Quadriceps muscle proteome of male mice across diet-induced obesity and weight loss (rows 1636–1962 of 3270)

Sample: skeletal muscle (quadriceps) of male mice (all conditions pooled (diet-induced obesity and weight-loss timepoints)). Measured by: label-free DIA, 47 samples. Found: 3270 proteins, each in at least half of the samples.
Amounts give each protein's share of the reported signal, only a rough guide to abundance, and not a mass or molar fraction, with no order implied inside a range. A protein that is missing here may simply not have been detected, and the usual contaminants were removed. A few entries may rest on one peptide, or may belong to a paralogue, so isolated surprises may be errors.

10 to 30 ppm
- Alanyl-tRNA editing protein Aarsd1 (Aarsd1)
- Mitochondrial potassium channel ATP-binding subunit (Abcb8)
- Lysophosphatidylserine lipase ABHD12 (Abhd12)
- Actin-binding LIM protein 2 (Ablim2)
- Costars family protein ABRACL (Abracl)
- 3-ketoacyl-CoA thiolase A, peroxisomal (Acaa1a)
- Long-chain-fatty-acid--CoA ligase 6 (Acsl6)
- Acetyl-coenzyme A synthetase 2-like, mitochondrial (Acss1)
- Aminoacylase-1 (Acy1)
- Hydroxyacid-oxoacid transhydrogenase, mitochondrial (Adhfe1)
- Acireductone dioxygenase (Adi1)
- 2-aminoethanethiol dioxygenase (Ado)
- Afamin (Afm)
- Protein argonaute-2 (Ago2)
- Succinate-semialdehyde dehydrogenase, mitochondrial (Aldh5a1)
- THO complex subunit 4 (Alyref)
- Alpha-amylase 1 (Amy1)
- Aminopeptidase N (Anpep)
- Annexin A1 (Anxa1)
- AP-1 complex subunit gamma-1 (Ap1g1)
- Adenomatous polyposis coli protein (Apc)
- DNA repair nuclease/redox regulator APEX1 (Apex1)
- Beta-2-glycoprotein 1 (Apoh)
- DCC-interacting protein 13-alpha (Appl1)
- Coatomer subunit delta (Arcn1)
- ADP-ribosylation factor 4 (Arf4)
- Rho GDP-dissociation inhibitor 2 (Arhgdib)
- ADP-ribosylation factor-like protein 1 (Arl1)
- Damage-control phosphatase ARMT1 (Armt1)
- Actin-related protein 2/3 complex subunit 5-like protein (Arpc5l)
- Beta-arrestin-1 (Arrb1)
- Argininosuccinate lyase (Asl)
- Cysteine protease ATG4A (Atg4a)
- Sodium/potassium-transporting ATPase subunit beta-3 (Atp1b3)
- Ataxin-10 (Atxn10)
- BRISC and BRCA1-A complex member 1 (Babam1)
- B-cell receptor-associated protein 31 (Bcap31)
- BolA-like protein 2 (Bola2)
- BLOC-1-related complex subunit 5 (Borcs5)
- Transcription factor BTF3 (Btf3)
- Carbonic anhydrase 2 (Ca2)
- Calpastatin (Cast)
- Caveolin-2 (Cav2)
- Caveolae-associated protein 3 (Cavin3)
- Chromobox protein homolog 3 (Cbx3)
- Coiled-coil domain-containing protein 124 (Ccdc124)
- Coiled-coil domain-containing protein 43 (Ccdc43)
- PAT complex subunit CCDC47 (Ccdc47)
- ADP-ribosyl cyclase/cyclic ADP-ribose hydrolase 1 (Cd38)
- Leukocyte surface antigen CD47 (Cd47)
- CD9 antigen (Cd9)
- Hsp90 co-chaperone Cdc37 (Cdc37)
- Cyclin-dependent kinase 5 (Cdk5)
- CDK5 regulatory subunit-associated protein 2 (Cdk5rap2)
- Centromere protein V (Cenpv)
- Cysteine and histidine-rich domain-containing protein 1 (Chordc1)
- Cartilage intermediate layer protein 2 (Cilp2)
- Chloride channel protein 1 (Clcn1)
- Tetranectin (Clec3b)
- Chloride intracellular channel protein 1 (Clic1)
- Methylosome subunit pICln (Clns1a)
- Putative lipid scramblase CLPTM1 (Clptm1)
- Calponin-2 (Cnn2)
- CCR4-NOT transcription complex subunit 3 (Cnot3)
- Protein canopy homolog 2 (Cnpy2)
- Cytochrome c oxidase assembly factor 7 (Coa7)
- Protein cordon-bleu (Cobl)
- Collagen alpha-1(XI) chain (Col11a1)
- Coatomer subunit alpha (Copa)
- Coronin-1B (Coro1b)
- Cytochrome c oxidase copper chaperone (Cox17)
- Cytochrome c oxidase subunit 6A1, mitochondrial (Cox6a1)
- Copine-1 (Cpne1)
- Oxygen-dependent coproporphyrinogen-III oxidase, mitochondrial (Cpox)
- Death domain-containing protein CRADD (Cradd)
- Adapter molecule crk (Crk)
- Peroxisomal carnitine O-octanoyltransferase (Crot)
- Casein kinase I isoform alpha (Csnk1a1)
- Cysteine and glycine-rich protein 3 (Csrp3)
- CTD nuclear envelope phosphatase 1 (Ctdnep1)
- Catenin alpha-1 (Ctnna1)
- CTP synthase 1 (Ctps1)
- Cullin-4A (Cul4a)
- DAZ-associated protein 1 (Dazap1)
- Density-regulated protein (Denr)
- Dehydrogenase/reductase SDR family member 7 (Dhrs7)
- Protein diaphanous homolog 1 (Diaph1)
- ATP synthase subunit s, mitochondrial (Dmac2l)
- Deoxyribonuclease-1-like 1 (Dnase1l1)
- Developmentally-regulated GTP-binding protein 2 (Drg2)
- Uncharacterized protein C4orf54 homolog (E0CYV9)
- Ethylmalonyl-CoA decarboxylase (Echdc1)
- Translation initiation factor eIF2B subunit beta (Eif2b2)
- Eukaryotic translation initiation factor 3 subunit B (Eif3b)
- Eukaryotic translation initiation factor 3 subunit H (Eif3h)
- Eukaryotic translation initiation factor 3 subunit I (Eif3i)
- Eukaryotic translation initiation factor 3 subunit L (Eif3l)
- Eukaryotic translation initiation factor 3 subunit M (Eif3m)
- Eukaryotic translation initiation factor 4E type 3 (Eif4e3)
- Eukaryotic translation initiation factor 5 (Eif5)
- ER membrane protein complex subunit 10 (Emc10)
- Endoplasmic reticulum membrane protein complex subunit 7 (Emc7)
- Enolase-phosphatase E1 (Enoph1)
- Protein 4.1 (Epb41)
- Band 4.1-like protein 2 (Epb41l2)
- Epoxide hydrolase 1 (Ephx1)
- Endoplasmic reticulum aminopeptidase 1 (Erap1)
- Enhancer of rudimentary homolog (Erh)
- Extended synaptotagmin-1 (Esyt1)
- Prothrombin (F2)
- Protein FAM114A2 (Fam114a2)
- Protein FAM98A (Fam98a)
- F-box only protein 40 (Fbxo40)
- Fetuin-B (Fetub)
- FHF complex subunit HOOK-interacting protein 2B (Fhip2b)
- Acyl-coenzyme A diphosphatase FITM2 (Fitm2)
- Fibronectin (Fn1)
- Fascin (Fscn1)
- Glucose-6-phosphate 1-dehydrogenase X (G6pdx)
- Lysosomal alpha-glucosidase (Gaa)
- Neutral alpha-glucosidase AB (Ganab)
- Glutaryl-CoA dehydrogenase, mitochondrial (Gcdh)
- Stalled ribosome sensor GCN1 (Gcn1)
- Guanine deaminase (Gda)
- Glycerophosphodiester phosphodiesterase 1 (Gde1)
- FAD-linked sulfhydryl oxidase ALR (Gfer)
- Geranylgeranyl pyrophosphate synthase (Ggps1)
- GH3 domain-containing protein (Ghdc)
- Glia maturation factor beta (Gmfb)
- Guanine nucleotide-binding protein subunit alpha-13 (Gna13)
- Guanine nucleotide-binding protein G(i) subunit alpha-3 (Gnai3)
- Guanine nucleotide-binding protein G(q) subunit alpha (Gnaq)
- Golgi reassembly-stacking protein 2 (Gorasp2)
- Glycerol-3-phosphate acyltransferase 1, mitochondrial (Gpam)
- Eukaryotic peptide chain release factor GTP-binding subunit ERF3A (Gspt1)
- Glutathione S-transferase theta-1 (Gstt1)
- H-2 class I histocompatibility antigen, D-B alpha chain (H2-D1)
- 5'-deoxynucleotidase HDDC2 (Hddc2)
- Haloacid dehalogenase-like hydrolase domain-containing 5 (Hdhd5)
- Hypoxia-inducible factor 1-alpha inhibitor (Hif1an)
- Protein Hikeshi (Hikeshi)
- Heterogeneous nuclear ribonucleoprotein A0 (Hnrnpa0)
- Heterogeneous nuclear ribonucleoproteins C1/C2 (Hnrnpc)
- Heterogeneous nuclear ribonucleoprotein U-like protein 2 (Hnrnpul2)
- Very-long-chain 3-oxoacyl-CoA reductase (Hsd17b12)
- Serine protease HTRA2, mitochondrial (Htra2)
- E3 ubiquitin-protein ligase HUWE1 (Huwe1)
- Iron-sulfur cluster assembly factor IBA57, mitochondrial (Iba57)
- Phosphatidylinositol 3,4,5-trisphosphate 5-phosphatase 2 (Inppl1)
- Importin-7 (Ipo7)
- Integrin alpha-7 (Itga7)
- Inter-alpha-trypsin inhibitor heavy chain H1 (Itih1)
- Inter-alpha-trypsin inhibitor heavy chain H5 (Itih5)
- Immunoglobulin J chain (Jchain)
- Jupiter microtubule associated homolog 1 (Jpt1)
- Potassium voltage-gated channel subfamily A member 7 (Kcna7)
- KICSTOR subunit 2 (Kics2)
- Importin subunit alpha-3 (Kpna4)
- Kinectin (Ktn1)
- Ragulator complex protein LAMTOR1 (Lamtor1)
- LEM domain-containing protein 2 (Lemd2)
- Galectin-related protein (Lgalsl)
- LIM and calponin homology domains-containing protein 1 (Limch1)
- Lamin-B2 (Lmnb2)
- Leucine-rich repeat-containing protein 47 (Lrrc47)
- Protein LSM12 (Lsm12)
- Alpha-mannosidase 2x (Man2a2)
- Mesencephalic astrocyte-derived neurotrophic factor (Manf)
- Dual specificity mitogen-activated protein kinase kinase 3 (Map2k3)
- Mitogen-activated protein kinase 3 (Mapk3)
- Methylmalonyl-CoA epimerase, mitochondrial (Mcee)
- Calcium uniporter protein, mitochondrial (Mcu)
- Methionine aminopeptidase 1 (Metap1)
- Mitochondrial fission factor (Mff)
- Monoglyceride lipase (Mgll)
- Multiple inositol polyphosphate phosphatase 1 (Minpp1)
- Muscular LMNA-interacting protein (Mlip)
- Malonyl-CoA decarboxylase, mitochondrial (Mlycd)
- MOB-like protein phocein (Mob4)
- DBH-like monooxygenase protein 2 (Moxd2)
- Large ribosomal subunit protein uL24m (Mrpl24)
- Large ribosomal subunit protein mL41 (Mrpl41)
- Large ribosomal subunit protein mL55 (Mrpl55)
- Small ribosomal subunit protein uS17m (Mrps17)
- Small ribosomal subunit protein mS23 (Mrps23)
- Small ribosomal subunit protein mS34 (Mrps34)
- Ribosome-recycling factor, mitochondrial (Mrrf)
- Mitochondrial peptide methionine sulfoxide reductase (Msra)
- NADH-ubiquinone oxidoreductase chain 3 (mt-Nd3)
- ATP synthase F(0) complex subunit a (Mtatp6)
- Metaxin-1 (Mtx1)
- Metaxin-2 (Mtx2)
- Myeloid-associated differentiation marker (Myadm)
- Myocilin (Myoc)
- N-acetylneuraminate-9-phosphate synthase (Nans)
- Nucleosome assembly protein 1-like 1 (Nap1l1)
- Gamma-soluble NSF attachment protein (Napg)
- Protein NDRG1 (Ndrg1)
- NADH dehydrogenase [ubiquinone] 1 alpha subcomplex assembly factor 3 (Ndufaf3)
- NADH dehydrogenase [ubiquinone] 1 alpha subcomplex assembly factor 4 (Ndufaf4)
- Neudesin (Nenf)
- NFU1 iron-sulfur cluster scaffold homolog, mitochondrial (Nfu1)
- NIF3-like protein 1 (Nif3l1)
- Deaminated glutathione amidase (Nit1)
- Nicotinamide/nicotinic acid mononucleotide adenylyltransferase 3 (Nmnat3)
- BOS complex subunit NOMO1 (Nomo1)
- Nitric oxide synthase 1 (Nos1)
- Probable aminopeptidase NPEPL1 (Npepl1)
- GTPase NRas (Nras)
- N-terminal Xaa-Pro-Lys N-methyltransferase 1 (Ntmt1)
- Nucleobindin-1 (Nucb1)
- Nuclear migration protein nudC (Nudc)
- Nucleoside diphosphate-linked moiety X motif 6 (Nudt6)
- Deubiquitinase OTUD6B (Otud6b)
- Ig kappa chain V-II region 26-10 (P01631)
- Palladin (Palld)
- Ethanolamine-phosphate cytidylyltransferase (Pcyt2)
- Programmed cell death protein 6 (Pdcd6)
- Peroxisomal trans-2-enoyl-CoA reductase (Pecr)
- Prefoldin subunit 6 (Pfdn6)
- ATP-dependent 6-phosphofructokinase, platelet type (Pfkp)
- Phosphoacetylglucosamine mutase (Pgm3)
- 5-phosphohydroxy-L-lysine phospho-lyase (Phykpl)
- Phospholipase A and acyltransferase 3 (Plaat3)
- 1-phosphatidylinositol 4,5-bisphosphate phosphodiesterase delta-4 (Plcd4)
- Perilipin-1 (Plin1)
- Perilipin-3 (Plin3)
- Pyridoxine-5'-phosphate oxidase (Pnpo)
- Polymerase delta-interacting protein 2 (Poldip2)
- Peptidyl-prolyl cis-trans isomerase C (Ppic)
- Peptidyl-prolyl cis-trans isomerase F, mitochondrial (Ppif)
- Protein phosphatase 1 regulatory subunit 14B (Ppp1r14b)
- Protein phosphatase 1 regulatory subunit 14C (Ppp1r14c)
- 5'-AMP-activated protein kinase subunit gamma-3 (Prkag3)
- Protein kinase C beta type (Prkcb)
- Protein kinase C theta type (Prkcq)
- Glucosidase 2 subunit beta (Prkcsh)
- Phosphoribosyl pyrophosphate synthase-associated protein 1 (Prpsap1)
- Proteasome subunit beta type-7 (Psmb7)
- 26S proteasome non-ATPase regulatory subunit 9 (Psmd9)
- Prostaglandin E synthase 2 (Ptges2)
- Prostaglandin E synthase 3 (Ptges3)
- Prothymosin alpha (Ptma)
- Tyrosine-protein phosphatase non-receptor type 11 (Ptpn11)
- Putative peptidyl-tRNA hydrolase PTRHD1 (Ptrhd1)
- UPF0598 protein C8orf82 homolog (Q8VE95)
- Protein C19orf12 homolog (Q8WUR0)
- Ras-related protein Rab-14 (Rab14)
- Ras-related protein Rab-5B (Rab5b)
- Double-strand-break repair protein rad21-like protein 1 (Rad21l1)
- UV excision repair protein RAD23 homolog A (Rad23a)
- Ran-specific GTPase-activating protein (Ranbp1)
- RNA-binding protein 3 (Rbm3)
- RNA binding motif protein, X-linked-like-1 (Rbmxl1)
- Retinol-binding protein 4 (Rbp4)
- E3 ubiquitin-protein ligase RNF114 (Rnf114)
- E3 ubiquitin-protein ligase RNF185 (Rnf185)
- Reactive oxygen species modulator 1 (Romo1)
- Large ribosomal subunit protein uL14 (Rpl23)
- Large ribosomal subunit protein eL34 (Rpl34)
- Reticulon-3 (Rtn3)
- Deoxynucleoside triphosphate triphosphohydrolase SAMHD1 (Samhd1)
- SAP domain-containing ribonucleoprotein (Sarnp)
- Sodium channel regulatory subunit beta-1 (Scn1b)
- Protein transport protein Sec61 subunit alpha isoform 2 (Sec61a2)
- Ethanolaminephosphotransferase 1 (Selenoi)
- Septin-11 (Septin11)
- Septin-2 (Septin2)
- Small glutamine-rich tetratricopeptide repeat-containing protein alpha (Sgta)
- Endophilin-B1 (Sh3glb1)
- SH3 domain-containing kinase-binding protein 1 (Sh3kbp1)
- Mitochondrial coenzyme A transporter SLC25A42 (Slc25a42)
- Solute carrier family 2, facilitated glucose transporter member 4 (Slc2a4)
- Small integral membrane protein 12 (Smim12)
- SPARC-related modular calcium-binding protein 2 (Smoc2)
- Smoothelin (Smtn)
- Protein-lysine N-trimethyltransferase SMYD5 (Smyd5)
- Small nuclear ribonucleoprotein Sm D2 (Snrpd2)
- Sorting nexin-12 (Snx12)
- Sorting nexin-25 (Snx25)
- Vinexin (Sorbs3)
- Signal peptidase complex subunit 2 (Spcs2)
- Signal peptidase complex subunit 3 (Spcs3)
- Sequestosome-1 (Sqstm1)
- Serine/arginine-rich splicing factor 1 (Srsf1)
- Signal transducer and activator of transcription 3 (Stat3)
- Stomatin-like protein 2, mitochondrial (Stoml2)
- Dolichyl-diphosphooligosaccharide--protein glycosyltransferase subunit STT3A (Stt3a)
- Syntaxin-binding protein 3 (Stxbp3)
- Protein SGT1 homolog (Sugt1)
- Transcription elongation factor SPT4-A (Supt4h1a/Supt4h1b)
- Synaptojanin-2-binding protein (Synj2bp)
- Transmembrane anterior posterior transformation protein 1 (Tapt1)
- Tubulin-folding cofactor B (Tbcb)
- Mitochondrial import inner membrane translocase subunit Tim8 B (Timm8b)
- Mitochondrial import inner membrane translocase subunit Tim9 (Timm9)
- Transmembrane and coiled-coil domains protein 1 (Tmcc1)
- Transmembrane emp24 domain-containing protein 1 (Tmed1)
- Transmembrane emp24 domain-containing protein 2 (Tmed2)
- Thioredoxin-related transmembrane protein 4 (Tmx4)
- Troponin C, slow skeletal and cardiac muscles (Tnnc1)
- Toll-interacting protein (Tollip)
- Mitochondrial import receptor subunit TOM34 (Tomm34)
- Tubulin polymerization-promoting protein (Tppp)
- Trafficking protein particle complex subunit 2-like protein (Trappc2l)
- Cdc42-interacting protein 4 (Trip10)
- Elongation factor Ts, mitochondrial (Tsfm)
- Tumor susceptibility gene 101 protein (Tsg101)
- Tubulin beta-3 chain (Tubb3)
- Thioredoxin, mitochondrial (Txn2)
- Thioredoxin reductase 2, mitochondrial (Txnrd2)
- NEDD8-activating enzyme E1 catalytic subunit (Uba3)
- Ubiquitin-conjugating enzyme E2 G1 (Ube2g1)
- SUMO-conjugating enzyme UBC9 (Ube2i)
- Ubiquilin-1 (Ubqln1)
- Ubiquilin-4 (Ubqln4)
- UBX domain-containing protein 1 (Ubxn1)
- Ubiquitin carboxyl-terminal hydrolase isozyme L1 (Uchl1)
- Ubiquitin carboxyl-terminal hydrolase isozyme L5 (Uchl5)
- Uroporphyrinogen decarboxylase (Urod)
- Vacuolar protein sorting-associated protein 26B (Vps26b)
- Vacuolar protein sorting-associated protein 37C (Vps37c)
- Vacuolar protein sorting-associated protein 4B (Vps4b)
- Xaa-Pro aminopeptidase 1 (Xpnpep1)
- Exportin-1 (Xpo1)
- Abscission/NoCut checkpoint regulator (Zfyve19)
- CAAX prenyl protease 1 homolog (Zmpste24)